**CLEC3B (C-type lectin domain-containing protein), Cavia porcellus**

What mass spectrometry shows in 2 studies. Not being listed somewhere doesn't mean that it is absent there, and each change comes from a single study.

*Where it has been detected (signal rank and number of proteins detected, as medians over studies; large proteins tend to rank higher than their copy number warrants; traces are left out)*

sclera; #400 of 6100 (1 study)
cochlea; #510 of 1300 (1 study)
choroid; #1200 of 6700 (1 study)
retina; #3500 of 6600 (1 study)